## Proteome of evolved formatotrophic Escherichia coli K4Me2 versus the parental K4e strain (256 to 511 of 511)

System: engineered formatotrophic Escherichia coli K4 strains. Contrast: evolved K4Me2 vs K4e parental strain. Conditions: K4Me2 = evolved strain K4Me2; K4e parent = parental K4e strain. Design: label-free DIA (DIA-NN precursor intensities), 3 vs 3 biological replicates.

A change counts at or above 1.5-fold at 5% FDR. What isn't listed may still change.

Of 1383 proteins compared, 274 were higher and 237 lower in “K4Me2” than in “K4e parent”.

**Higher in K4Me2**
symbol	protein	fold change	q
livF	High-affinity branched-chain amino acid transport ATP-binding protein LivF	2.7-fold	0.04
gatC	Galactitol permease IIC component	2.6-fold	0.0005
hisF	Imidazole glycerol phosphate synthase subunit HisF	2.6-fold	0.003
ydcS	Putative ABC transporter periplasmic-binding protein YdcS	2.6-fold	0.0009
raiA	Ribosome-associated inhibitor A	2.6-fold	0.004
ypeA	Acetyltransferase YpeA	2.6-fold	0.03
kdsA	2-dehydro-3-deoxyphosphooctonate aldolase	2.6-fold	0.003
livK	Leucine-specific-binding protein	2.6-fold	0.0002
macA	Macrolide export protein MacA	2.6-fold	0.003
hdhA	7-alpha-hydroxysteroid dehydrogenase	2.6-fold	0.001
hldE	Bifunctional protein HldE	2.6-fold	0.0004
ilvE	Branched-chain-amino-acid aminotransferase	2.6-fold	0.001
xylF	D-xylose-binding periplasmic protein	2.6-fold	0.05
dnaA	Chromosomal replication initiator protein DnaA	2.6-fold	0.04
elbB	Enhancing lycopene biosynthesis protein 2	2.6-fold	0.002
hisJ	Histidine-binding periplasmic protein	2.6-fold	9e-05
csiE	Stationary phase-inducible protein CsiE	2.6-fold	0.03
ndk	Nucleoside diphosphate kinase	2.5-fold	5e-05
ilvD	Dihydroxy-acid dehydratase	2.5-fold	0.0002
metC	Cystathionine beta-lyase MetC	2.5-fold	0.001
oppA	Periplasmic oligopeptide-binding protein	2.5-fold	6e-05
pckA	Phosphoenolpyruvate carboxykinase	2.5-fold	5e-05
minE	Cell division topological specificity factor	2.4-fold	0.02
dadX	Alanine racemase, catabolic	2.4-fold	0.001
yffS	Uncharacterized protein YffS	2.4-fold	0.008
mtfA	Protein MtfA	2.4-fold	0.01
ybdH	Uncharacterized oxidoreductase YbdH	2.4-fold	0.004
dld	D-lactate dehydrogenase	2.4-fold	0.002
cirA	Colicin I receptor	2.4-fold	0.006
ghrA	Glyoxylate/hydroxypyruvate reductase A	2.4-fold	0.0004
livJ	Leu/Ile/Val-binding protein	2.4-fold	0.0002
rimP	Ribosome maturation factor RimP	2.4-fold	0.002
rfbC	dTDP-4-dehydrorhamnose 3,5-epimerase	2.3-fold	0.02
dppA	Periplasmic dipeptide transport protein	2.3-fold	0.0002
ygfF	Uncharacterized oxidoreductase YgfF	2.3-fold	0.0008
tldD	Protein TldD	2.3-fold	0.04
bamD	Outer membrane protein assembly factor BamD	2.3-fold	0.02
phoP	Transcriptional regulatory protein PhoP	2.3-fold	0.0009
hscA	Chaperone protein HscA	2.3-fold	0.01
uspF	Universal stress protein F	2.3-fold	0.0008
folP	Dihydropteroate synthase	2.2-fold	0.04
ytfQ	ABC transporter periplasmic-binding protein YtfQ	2.2-fold	0.0005
dppF	Dipeptide transport ATP-binding protein DppF	2.2-fold	0.0004
dusA	tRNA-dihydrouridine synthase A	2.2-fold	0.03
rcsB	Transcriptional regulatory protein RcsB	2.2-fold	0.003
fumC	Fumarate hydratase class II	2.2-fold	0.0001
ybfF	Esterase YbfF	2.2-fold	0.002
manX	PTS system mannose-specific EIIAB component	2.2-fold	0.004
frdB	Fumarate reductase iron-sulfur subunit	2.2-fold	0.001
cyoA	Cytochrome bo(3) ubiquinol oxidase subunit 2	2.2-fold	0.003
lolA	Outer-membrane lipoprotein carrier protein	2.2-fold	0.02
frdA	Fumarate reductase flavoprotein subunit	2.1-fold	0.001
aspA	Aspartate ammonia-lyase	2.1-fold	0.0003
yfiQ	Uncharacterized protein YfiQ	2.1-fold	0.008
yqgE	UPF0301 protein YqgE	2.1-fold	0.02
dcyD	D-cysteine desulfhydrase	2.1-fold	0.0009
pncC	Nicotinamide-nucleotide amidohydrolase PncC	2.1-fold	0.04
nagE	PTS system N-acetylglucosamine-specific EIICBA component	2-fold	0.01
prfA	Peptide chain release factor 1	2-fold	0.03
yfeX	Probable deferrochelatase/peroxidase YfeX	2-fold	0.008
ybiC	Uncharacterized oxidoreductase YbiC	2-fold	0.0006
hisC	Histidinol-phosphate aminotransferase	2-fold	0.0002
pheA	P-protein	2-fold	0.008
yniC	2-deoxyglucose-6-phosphate phosphatase	2-fold	0.006
tsx	Nucleoside-specific channel-forming protein tsx	2-fold	0.02
manZ	Mannose permease IID component	2-fold	0.003
potD	Spermidine/putrescine-binding periplasmic protein	1.9-fold	0.001
araF	L-arabinose-binding periplasmic protein	1.9-fold	0.003
ydbC	Putative oxidoreductase YdbC	1.9-fold	0.04
dadA	D-amino acid dehydrogenase small subunit	1.9-fold	0.0007
fliY	Cystine-binding periplasmic protein	1.9-fold	0.003
pepB	Peptidase B	1.9-fold	0.0001
dxs	1-deoxy-D-xylulose-5-phosphate synthase	1.9-fold	0.006
yciT	Uncharacterized HTH-type transcriptional regulator YciT	1.9-fold	0.04
hscB	Co-chaperone protein HscB	1.9-fold	0.05
pyrH	Uridylate kinase	1.9-fold	0.01
add	Adenosine deaminase	1.8-fold	0.009
secB	Protein-export protein SecB	1.8-fold	0.01
pntB	NAD(P) transhydrogenase subunit beta	1.8-fold	0.01
galU	UTP--glucose-1-phosphate uridylyltransferase	1.8-fold	0.002
potF	Putrescine-binding periplasmic protein	1.8-fold	0.005
uxuA	Mannonate dehydratase	1.8-fold	0.03
yeaD	Putative glucose-6-phosphate 1-epimerase	1.8-fold	0.001
fadH	2,4-dienoyl-CoA reductase	1.8-fold	0.02
icd	Isocitrate dehydrogenase	1.8-fold	0.0002
ppk	Polyphosphate kinase	1.8-fold	0.02
cobB	NAD-dependent protein deacylase	1.8-fold	0.003
metB	Cystathionine gamma-synthase	1.8-fold	0.0006
lpoB	Penicillin-binding protein activator LpoB	1.8-fold	0.003
parC	DNA topoisomerase 4 subunit A	1.8-fold	0.03
suhB	Inositol-1-monophosphatase	1.8-fold	0.02
artJ	ABC transporter arginine-binding protein 1	1.8-fold	0.002
yfhM	Uncharacterized lipoprotein YfhM	1.7-fold	0.04
yceH	UPF0502 protein YceH	1.7-fold	0.004
pntA	NAD(P) transhydrogenase subunit alpha	1.7-fold	0.003
ydjA	Putative NAD(P)H nitroreductase YdjA	1.7-fold	0.002
nuoF	NADH-quinone oxidoreductase subunit F	1.7-fold	0.002
yjhU	Uncharacterized transcriptional regulator YjhU	1.7-fold	0.05
metH	Methionine synthase	1.7-fold	0.003
dppB	Dipeptide transport system permease protein DppB	1.7-fold	0.02
adk	Adenylate kinase	1.7-fold	0.01
dsbA	Thiol:disulfide interchange protein DsbA	1.7-fold	0.006
agp	Glucose-1-phosphatase	1.7-fold	0.0006
hupB	DNA-binding protein HU-beta	1.7-fold	0.002
ychF	Ribosome-binding ATPase YchF	1.7-fold	0.008
nagB	Glucosamine-6-phosphate deaminase	1.7-fold	0.04
lpdA	Dihydrolipoyl dehydrogenase	1.7-fold	0.0004
gcvH	Glycine cleavage system H protein	1.7-fold	0.04
lpxA	Acyl-[acyl-carrier-protein]--UDP-N-acetylglucosamine O-acyltransferase	1.7-fold	0.03
glcB	Malate synthase G	1.7-fold	0.004
mpl	UDP-N-acetylmuramate:L-alanyl-gamma-D-glutamyl-meso-diaminopimelate ligase	1.7-fold	0.05
nusA	Transcription termination/antitermination protein NusA	1.7-fold	0.0008
hisB	Histidine biosynthesis bifunctional protein HisB	1.6-fold	0.01
gstB	Glutathione S-transferase GstB	1.6-fold	0.004
maeB	NADP-dependent malic enzyme	1.6-fold	0.0009
yedD	Uncharacterized lipoprotein YedD	1.6-fold	0.02
cyoB	Cytochrome bo(3) ubiquinol oxidase subunit 1	1.6-fold	0.009
hisD	Histidinol dehydrogenase	1.6-fold	0.01
ompR	Transcriptional regulatory protein OmpR	1.6-fold	0.004
hrpA	ATP-dependent RNA helicase HrpA	1.6-fold	0.03
metF	5,10-methylenetetrahydrofolate reductase	1.6-fold	0.003
cysG	Siroheme synthase	1.6-fold	0.04
gpr	L-glyceraldehyde 3-phosphate reductase	1.6-fold	0.0009
yhfA	Protein YhfA	1.6-fold	0.02
ubiD	3-octaprenyl-4-hydroxybenzoate carboxy-lyase	1.6-fold	0.03
rmlA1	Glucose-1-phosphate thymidylyltransferase 1	1.6-fold	0.03
sthA	Soluble pyridine nucleotide transhydrogenase	1.6-fold	0.002
metA	Homoserine O-succinyltransferase	1.6-fold	0.002
mtlA	PTS system mannitol-specific EIICBA component	1.6-fold	0.01
hemY	Protein HemY	1.6-fold	0.03
gnsB	Protein GnsB	1.6-fold	0.04
rbsB	D-ribose-binding periplasmic protein	1.6-fold	0.003
hisG	ATP phosphoribosyltransferase	1.5-fold	0.005
gnd	6-phosphogluconate dehydrogenase, decarboxylating	1.5-fold	0.003
ftsZ	Cell division protein FtsZ	1.5-fold	0.005
uspG	Universal stress protein G	1.5-fold	0.02
yajG	Uncharacterized lipoprotein YajG	1.5-fold	0.007
galE	UDP-glucose 4-epimerase	1.5-fold	0.03
accD	Acetyl-coenzyme A carboxylase carboxyl transferase subunit beta	1.5-fold	0.02
pepN	Aminopeptidase N	1.5-fold	0.001
prr	Gamma-aminobutyraldehyde dehydrogenase	1.5-fold	0.01
rho	Transcription termination factor Rho	1.5-fold	0.008
nrdA	Ribonucleoside-diphosphate reductase 1 subunit alpha	1.5-fold	0.01
ycbL	Uncharacterized protein YcbL	1.5-fold	0.04

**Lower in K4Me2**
gene name	name	fold change	q
elaB	Protein ElaB	2.2-fold	0.0003
rplW	50S ribosomal protein L23	2.2-fold	0.003
ybdK	Carboxylate-amine ligase YbdK	2.2-fold	0.04
yihD	Protein YihD	2.2-fold	0.005
pgi	Glucose-6-phosphate isomerase	2.2-fold	0.0002
rpmA	50S ribosomal protein L27	2.2-fold	0.0005
rpmD	50S ribosomal protein L30	2.2-fold	0.0004
curA	NADPH-dependent curcumin reductase	2.1-fold	0.003
yfcZ	UPF0381 protein YfcZ	2.1-fold	0.008
yhbO	Protein YhbO	2.1-fold	0.01
panB	3-methyl-2-oxobutanoate hydroxymethyltransferase	2.1-fold	0.0002
yegP	UPF0339 protein YegP	2.1-fold	0.006
grxB	Glutaredoxin-2	2.1-fold	0.0003
baeR	Transcriptional regulatory protein BaeR	2.1-fold	0.02
deoB	Phosphopentomutase	2.1-fold	6e-05
hslO	33 kDa chaperonin	2.1-fold	0.002
selA	L-seryl-tRNA(Sec) selenium transferase	2.1-fold	0.003
yhhW	Quercetin 2,3-dioxygenase	2.1-fold	0.03
gpsA	Glycerol-3-phosphate dehydrogenase	2-fold	0.002
yiaF	Uncharacterized protein YiaF	2-fold	0.001
ygaU	Uncharacterized protein YgaU	2-fold	0.0001
uspA	Universal stress protein A	2-fold	0.001
rplX	50S ribosomal protein L24	2-fold	0.0001
rplB	50S ribosomal protein L2	2-fold	0.0003
ilvC	Ketol-acid reductoisomerase	2-fold	0.0005
grpE	Protein GrpE	2-fold	0.0007
rplS	50S ribosomal protein L19	2-fold	0.0002
osmY	Osmotically-inducible protein Y	2-fold	0.003
typA	GTP-binding protein TypA/BipA	2-fold	0.0002
cspE	Cold shock-like protein CspE	2-fold	0.006
uvrB	UvrABC system protein B	1.9-fold	0.01
ghrB	Glyoxylate/hydroxypyruvate reductase B	1.9-fold	0.0008
rplO	50S ribosomal protein L15	1.9-fold	0.0003
purK	N5-carboxyaminoimidazole ribonucleotide synthase	1.9-fold	0.008
ygiM	Uncharacterized protein YgiM	1.9-fold	0.01
rplM	50S ribosomal protein L13	1.9-fold	0.0004
rplR	50S ribosomal protein L18	1.9-fold	0.003
yqhD	Alcohol dehydrogenase YqhD	1.9-fold	0.002
alaS	Alanine--tRNA ligase	1.9-fold	0.0002
ecnB	Entericidin B	1.8-fold	0.03
ydbK	Probable pyruvate-flavodoxin oxidoreductase	1.8-fold	0.005
rplE	50S ribosomal protein L5	1.8-fold	0.0006
glmU	Bifunctional protein GlmU	1.8-fold	0.04
rplT	50S ribosomal protein L20	1.8-fold	0.001
potA	Spermidine/putrescine import ATP-binding protein PotA	1.8-fold	0.007
osmC	Peroxiredoxin OsmC	1.8-fold	0.001
deoC	Deoxyribose-phosphate aldolase	1.8-fold	0.002
sodC	Superoxide dismutase	1.8-fold	0.03
rpsQ	30S ribosomal protein S17	1.8-fold	0.002
rraB	Regulator of ribonuclease activity B	1.8-fold	0.04
rpsL	30S ribosomal protein S12	1.8-fold	0.003
yjgR	Uncharacterized protein YjgR	1.8-fold	0.04
ydhF	Oxidoreductase YdhF	1.8-fold	0.003
rplD	50S ribosomal protein L4	1.7-fold	0.0004
ydiJ	Uncharacterized protein YdiJ	1.7-fold	0.004
rpsM	30S ribosomal protein S13	1.7-fold	0.0002
wrbA	NAD(P)H dehydrogenase (quinone)	1.7-fold	0.0009
yccU	Uncharacterized protein YccU	1.7-fold	0.03
rpiA	Ribose-5-phosphate isomerase A	1.7-fold	0.003
gpmA	2,3-bisphosphoglycerate-dependent phosphoglycerate mutase	1.7-fold	0.0003
rplU	50S ribosomal protein L21	1.7-fold	0.002
fbaB	Fructose-bisphosphate aldolase class 1	1.7-fold	0.0006
trpGD	Bifunctional protein TrpGD	1.7-fold	0.008
thrA	Bifunctional aspartokinase/homoserine dehydrogenase 1	1.7-fold	0.001
yhjK	Protein YhjK	1.7-fold	0.03
ndh	NADH dehydrogenase	1.7-fold	0.01
rplV	50S ribosomal protein L22	1.7-fold	0.0005
btuE	Vitamin B12 transport periplasmic protein BtuE	1.7-fold	0.003
talB	Transaldolase B	1.7-fold	0.0002
yqjD	Uncharacterized protein YqjD	1.7-fold	0.002
rpsK	30S ribosomal protein S11	1.7-fold	0.0008
katE	Catalase HPII	1.7-fold	0.003
ygfZ	tRNA-modifying protein YgfZ	1.7-fold	0.003
iciA	Chromosome initiation inhibitor	1.6-fold	0.02
thiG	Thiazole synthase	1.6-fold	0.04
serC	Phosphoserine aminotransferase	1.6-fold	0.0006
ydjN	Uncharacterized symporter YdjN	1.6-fold	0.01
mdaB	Modulator of drug activity B	1.6-fold	0.004
ybgK	Uncharacterized protein YbgK	1.6-fold	0.01
thiD	Hydroxymethylpyrimidine/phosphomethylpyrimidine kinase	1.6-fold	0.03
panC	Pantothenate synthetase	1.6-fold	0.008
ldhA	D-lactate dehydrogenase	1.6-fold	0.003
prpB	Methylisocitrate lyase	1.6-fold	0.03
ivy	Inhibitor of vertebrate lysozyme	1.6-fold	0.01
rplA	50S ribosomal protein L1	1.6-fold	0.0008
lsrF	Uncharacterized aldolase LsrF	1.6-fold	0.006
mtlD	Mannitol-1-phosphate 5-dehydrogenase	1.6-fold	0.001
rpsN	30S ribosomal protein S14	1.6-fold	0.003
rpsU	30S ribosomal protein S21	1.6-fold	0.0008
ybeZ	PhoH-like protein	1.6-fold	0.002
yedP	Putative mannosyl-3-phosphoglycerate phosphatase	1.6-fold	0.03
leuS	Leucine--tRNA ligase	1.6-fold	0.005
aceB	Malate synthase A	1.6-fold	0.002
rpsR	30S ribosomal protein S18	1.6-fold	0.003
rpsG	30S ribosomal protein S7	1.6-fold	0.0008
guaB	Inosine-5'-monophosphate dehydrogenase	1.6-fold	0.003
yieF	Uncharacterized protein YieF	1.6-fold	0.02
rpsI	30S ribosomal protein S9	1.6-fold	0.0006
rpoZ	DNA-directed RNA polymerase subunit omega	1.6-fold	0.005
yeaY	Uncharacterized lipoprotein YeaY	1.5-fold	0.007
rplQ	50S ribosomal protein L17	1.5-fold	0.001
cysI	Sulfite reductase	1.5-fold	0.002
proC	Pyrroline-5-carboxylate reductase	1.5-fold	0.04
rplP	50S ribosomal protein L16	1.5-fold	0.004
rpsE	30S ribosomal protein S5	1.5-fold	0.0006
ilvI	Acetolactate synthase isozyme 3 large subunit	1.5-fold	0.03
rpsB	30S ribosomal protein S2	1.5-fold	0.0007
mreB	Rod shape-determining protein MreB	1.5-fold	0.003
ygiN	Probable quinol monooxygenase YgiN	1.5-fold	0.01
ppc	Phosphoenolpyruvate carboxylase	1.5-fold	0.004
dkgA	2,5-diketo-D-gluconic acid reductase A	1.5-fold	0.008
rpsO	30S ribosomal protein S15	1.5-fold	0.002